Phospholipids, sphingolipids and diacylglycerols in pooled subcutaneous white adipose tissue from lean humans

Abdominal subcutaneous fat from lean adults (BMI below 25) was pooled and extracted by the Folch method. Most triacylglycerol was then removed to expose the less abundant membrane and signalling lipids. Those lipids were separated on a C18 reversed-phase column and quantified by high-resolution MS, with targeted fragmentation for some classes. Plasmalogens (the P- species) are ether-linked phospholipids thought to protect membranes against oxidation.

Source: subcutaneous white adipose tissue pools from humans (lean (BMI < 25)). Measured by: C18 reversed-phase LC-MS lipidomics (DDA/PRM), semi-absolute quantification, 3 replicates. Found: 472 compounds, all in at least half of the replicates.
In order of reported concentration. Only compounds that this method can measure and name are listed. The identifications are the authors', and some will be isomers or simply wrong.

PC 16:0_18:1; SM 34:1;O2; PC 16:0_18:2; PE P-16:0_20:4; PE P-18:0_20:4; PC 18:0_18:2; PE P-18:1_20:4; PC 16:0_20:4; SM 42:2;O2; PS 18:0_18:1; PC 16:0_16:0; PC 32:1; PE 18:0_20:4; PC 36:1.
PE P-16:0_18:2; PC 36:2; PE P-34:1; PC 18:0_20:4; SM 40:1;O2; PC P-16:0_18:2; PC 18:1_18:2; PE P-17:0_20:3; PC P-16:0_20:4; PE P-18:0_18:2; PS 18:0_18:2; PC 36:3; PC P-34:1; PC 38:5.
PE 34:1; SM 42:1;O2; LPC 16:0; PE P-36:1; SM 38:1;O2; PE P-18:1_18:2; SM 36:1;O2; PE 18:0_18:2; PE 36:1; PE P-16:0_22:4; PE P-18:1_18:1; PE P-36:3; PC O-36:4; SM 34:0;O2.
PE 18:1_18:1; PS 18:0_20:4; PS 16:0_18:1; PE P-16:0_22:6; PE 36:3; PE 16:0_20:4; SM 42:3;O2; PC 16:0_22:6; SM 40:2;O2; PC 18:0_20:3; PE 18:1_20:4; PE P-20:1_20:4; PC P-16:0_16:0; SM 41:1;O2.
PE 16:0_18:2; PC 14:0_16:0; PC O-18:1_20:4; PC 16:1_18:1; PC O-38:6; PC O-34:1; SM 34:2;O2; PE P-38:5; PC P-18:0_18:2; PE P-18:0_20:3; LPC 18:0; PE P-18:0_22:4; PC 16:0_18:0; PE P-16:0_20:5.
LPC 18:1; DG 34:1; PE P-18:0_22:6; PC P-16:0_20:3; PE 18:1_22:4; SM 32:1;O2; PE 18:0_20:3; PE 18:1_20:3; PI 18:0_20:4; PC P-18:0_20:4; PC P-16:0_16:1; PC O-16:0_18:2; PE P-40:6; PE P-17:0_20:4.
PE P-18:1_20:5; LPC 18:2; PE P-18:1_22:6; PE 40:5; PC P-18:1_18:1; SM 33:1;O2; PE P-17:0_22:4; PE P-18:1_22:4; PE P-18:1_20:3; PC 18:1_20:3; SM 36:2;O2; PS 18:0_22:6; PS 16:0_18:2; PC 33:1.
PC 16:0_22:4; PE P-16:0_16:1; PC 35:1; DG 18:1_18:1; PC P-18:0_18:1; PC O-16:0_16:0; SM 41:2;O2; PC O-18:1_18:2; PE O-18:0_22:5; DG 16:0_18:2; SM 35:1;O2; DG 32:1; PC 18:0_20:5; SM 38:2;O2.
PC 32:2; PE 18:0_22:4; PC 16:1_18:2; PC 36:4; PE 16:0_22:6; SM 39:1;O2; PC P-16:0_20:5; PE P-20:0_20:4; PC 18:0_22:6; PC 15:0_16:0; PE 18:1_22:6; Cer 34:1;O2; LPE 20:4; PC 16:0_20:5.
PC 16:0_18:3; PC O-18:0_20:4; PE P-18:1_16:1; PC 18:0_22:5; PE 18:0_22:6; PE 16:0_16:1 or PE 14:0_18:1; PC 38:6; PC 18:0_20:2 or PC 18:2_20:0; PG 18:1_18:1; PC 18:1_20:1; PC 35:2; PC O-18:1_18:1; PC O-18:0_18:2; Cer 18:1;O2/25:0.
LPC 20:4; PC 18:1_18:3; SM 43:2;O2; Cer 18:1;O/24:1; PC 18:1_22:5; PC 15:0_18:2; PG 16:0_18:1; SM 36:0;O2; DG 18:1_18:2; DG 16:1_18:1; PE O-38:4; PE P-17:0_22:5; PE P-16:0_16:0; PE 16:1_18:1.
PE P-17:0_18:2; Cer 18:1;O2/24:1; PE P-18:0_20:1; PE 18:1_22:5; LPE P-16:0; PE 16:0_16:0; PC 18:1_22:6; PC 20:1_20:4; PI 18:1_20:4; PC P-16:0_22:4; PE 16:0_22:5; LPE 18:1; SM 40:0;O2; PE P-38:2.
Cer 18:1;O/20:0; PE 17:0_18:1; PC 16:0_17:0; Cer 18:1;O/22:0; PC O-16:0_20:3; PE 18:2_18:2; LPC P-16:0; PE P-16:1_20:4; PC P-18:0_20:3; PC P-16:0_14:0; PC 18:0_22:4; LPE 18:0; PE P-16:0_18:3; PE P-35:1.
PC O-18:0_18:1; PC P-16:0_22:6; PE P-18:1_18:3; PE 18:1_20:1; PG 16:1_18:1; Cer 18:2;O2/16:0; PI 18:1_18:1; PE P-18:1_17:1; LPE P-18:0; PE 17:0_20:4; PC P-38:5; PC O-16:0_16:1; Hex3Cer 18:1;O2/16:0; Cer 18:1;O2/24:0.
PC 18:0_20:1; PC 30:1; PE 18:0_20:1; DG 16:0_16:0; LPE 18:2; Cer 42:3;O2; PC 17:0_20:4; SM 38:0;O2; Cer 18:2;O2/24:0; PC O-18:0_16:0; PC 16:1_20:4; Cer 40:1;O2; PC P-16:0_18:3; PE P-20:0_22:5.
PI 16:0_20:4; PE P-18:0_22:5; Cer 32:1;O2; Hex1Cer 18:1;O2/22:0; PC O-16:0_20:5; LPC 16:1; DG 14:0_16:0; PC P-16:1_18:2; LPE P-18:1; PS 18:1_18:2; SM 43:1;O2; Hex3Cer 18:1;O2/22:0; DG 32:2; PE 16:0_18:3.
PS 18:1_18:1; PE P-34:0; PE 20:0_20:4; SM 40:3;O2; PC 18:1_22:4; PE 16:0_20:5; DG 30:1; LPE 16:0; PC P-17:0_18:2; Cer 18:1;O/24:0; DG 36:1; Hex1Cer 18:1;O2/24:0; LPC 15:0; Hex3Cer 18:1;O2/24:0.
PE O-18:0_22:4; SM 44:2;O2; Hex1Cer 18:1;O2/24:1; DG 30:2; Hex3Cer 18:1;O2/24:1; PC O-18:1_20:3; PE 16:1_18:2; PE 18:1_20:5; Hex2Cer 18:1;O2/24:1; LPC O-16:0; PE O-16:0_22:4; PI 18:1_18:2; PC 18:2_20:3; DG 18:0_18:2.
LPC 20:3; PC 15:0_16:1; PC 20:4_20:4; Cer 18:1;O2/23:0; PC O-18:0_20:3; PE 18:2_20:4; DG 16:1_18:2; Hex1Cer 18:1;O2/16:0;O; PC 17:1_18:2; LPC 20:2; SM 41:3;O2; Cer 18:1;O/18:0; PE 16:0_18:0; PC 18:0_18:0.
Cer 18:1;O/23:0; PE P-40:3; PC 14:0_20:4; LPC O-18:1; Hex2Cer 18:1;O2/24:0; PC O-16:0_14:0; PC P-16:1_20:4; Hex1Cer 18:1;O2/16:0; SM 43:3;O2; Hex2Cer 18:2;O2/24:0; PI 16:1_18:1; Hex1Cer 18:1;O2/23:0; PC 20:3_20:4; LPC P-18:1.
Cer 18:1;O/16:0; PI 16:0_18:1; PE 18:1_22:1; Cer 36:1;O2; DG 15:0_16:0; DG 28:1; LPC 17:0; Cer 18:2;O2/23:0; PC 14:0_14:0; Cer 18:2;O2/22:0; LPC P-18:0; Cer 18:1;O/24:2; PE P-22:1_18:1; LPC 22:6.
Cer 16:1;O2/22:0 or Cer 18:1;O2/20:0; SM 35:2;O2; LPC 20:1; PE 17:0_18:2; SM 44:3;O2; SM 37:1;O2; PC O-17:0_20:4; Cer 19:1;O2/22:0; PI 18:1_20:3; SM 33:0;O2; LPC 14:0; PE O-16:0_18:1; DG 36:4; DG 16:0_18:0.
DG 38:5; SM 41:0;O2; DG 28:0; Hex2Cer 18:1;O2/24:2; DG 18:1_20:1; PI 18:0_18:2; PE O-18:0_18:1; Hex3Cer 18:1;O2/23:0; PI 16:0_18:2; DG 16:0_20:3; PC 14:0_15:0; PE 16:1_20:4; DG 18:0_20:4; SM 32:2;O2.
SM 44:1;O2; PI 18:0_20:3; Hex1Cer 18:1;O2/22:0;O; SM 36:3;O2; Cer 16:1;O2/24:1; DG 12:0_14:0; Cer 18:0;O2/16:0; Cer 18:2;O2/20:0; PC 17:0_18:0; PE P-15:0_18:1 or PE P-16:0_17:1 or PE P-17:0_16:1; PI 18:0_20:5; PE 16:0_22:4: detected in 2 of 3; PE P-17:0_20:5; PG 18:0_18:1.
PI 17:0_20:4; LPE 20:3; Cer 18:0;O/16:0; Hex3Cer 18:1;O2/20:0; DG 16:0_18:3; PE 18:0_20:5; PI 18:0_18:1; LPE 20:1; PC 18:2_18:3; DG 35:2; DG 14:1_18:2; Cer 18:1;O/14:0; SM 37:2;O2; Hex1Cer 18:2;O2/22:0.
SM 31:1;O2; Cer 39:1;O2; Hex2Cer 18:1;O2/20:0; Hex2Cer 18:1;O2/23:0; LPC O-18:0; DG 16:0_20:4; SM 39:2;O2; LPC 20:5; PI 16:0_20:3; DG 16:0_19:1; Cer 17:1;O2/16:0; DG 38:4; PE P-16:1_18:2; DG 16:0_17:0.
PE P-24:1_18:1; PE 17:1_20:4; LPC O-24:0; Cer 37:1;O2; PE P-20:0_22:4; Cer 19:1;O2/24:1; LPC 22:4; Cer 17:1;O2/24:1; SM 33:2;O2; LPE 20:2; Cer 18:1;O/21:0; PG 18:1_20:4; DG 17:0_18:1; Cer 18:2;O2/18:0.
DG 40:6; Hex1Cer 18:0;O3/24:1; Cer 18:2;O2/24:2; LPC 20:0; Cer 18:0;O/24:1; PE 14:0_18:2; Cer 18:2;O2/14:0; Cer 18:1;O2/26:1; DG 16:0_22:4; LPC 17:1; PE P-18:2_20:4: detected in 2 of 3; DG 18:0_18:0; DG 31:1; Cer 18:1;O2/25:1.
Cer 18:0;O/18:0; Cer 18:0;O2/22:0; DG 16:0_22:6; PE P-20:1_22:6: detected in 2 of 3; Cer 18:0;O/22:0; DG 15:0_18:1; PE 16:1_16:1; PI 18:0_22:4; DG 32:3; DG 15:0_18:2; Hex2Cer 18:2;O2/16:0; Cer 18:0;O/20:0; Cer 19:1;O2/24:0; LPE O-18:0.
Cer 18:0;O2/24:0; Cer 18:2;O2/26:1; Cer 18:2;O2/25:1; DG 16:1_18:3; Cer 40:3;O2; DG 12:0_18:3; DG 18:2_20:0; DG 18:1_22:1; LPC 19:0; Hex2Cer 18:1;O2/22:0; Cer 17:1;O2/14:0; DG 38:6; LPC 22:5; Cer 19:0;O/22:0.
DG 18:2_18:3; LPC 19:1; Cer 18:2;O/20:0; DG 18:1_19:1; PE P-24:1_18:2: detected in 2 of 3; DG 18:2_20:3; Cer 18:0;O/24:0; Cer 18:1;O/19:0; DG 33:2; PE P-14:0_20:4; Cer 18:0;O2/23:0; Cer 18:2;O2/23:1; DG 16:1_20:4 or DG 14:0_22:5; Cer 20:1;O2/22:0.
LPC 24:0; DG 17:1_18:2; PI 18:0_22:6; LPC 22:1; Cer 35:1;O2; DG 10:0_18:2; DG 18:2_22:1; Hex1Cer 18:1;O2/24:1;O; Cer 18:2;O/22:0; Cer 19:0;O/24:0; Cer 18:1;O/18:1; Cer 18:0;O/23:0; Cer 19:0;O/23:0; PG 16:0_20:4.
DG 40:5; Cer 18:2;O2/15:0; DG 14:1_22:5; LPC O-20:1; Cer 18:1;O2/26:0; DG 18:2_22:5; Cer 18:0;O3/24:1; DG 16:1_22:6; Cer 18:0;O3/24:0; DG 14:0_22:6; PG 18:2_18:2: detected in 2 of 3; Cer 18:0;O2/14:0; DG 18:2_22:6; PC P-18:2_20:5.
DG 16:0_20:5; Cer 17:0;O/16:0; Cer 18:0;O3/22:0; Cer 18:0;O3/26:0;O; DG 14:0_20:4; Cer 18:0;O3/24:0;O; DG 16:1_20:5; Cer 20:0;O3/26:0;O; Hex1Cer 18:1;O2/23:0;O; Cer 18:1;O/12:0.

Phosphatidylcholines with palmitate plus oleate or linoleate rank at the top, together with sphingomyelin SM 34:1;O2. Arachidonate-containing ethanolamine plasmalogens such as PE P-16:0_20:4 and PE P-18:0_20:4 follow closely. This mix reflects the membranes of adipocytes and the other cells present in the tissue. Ceramides and hexosylceramides are detected with a wide range of sphingoid bases and chain lengths, although at low levels. The replicates are repeat measurements of one pool from a few donors, not separate individuals.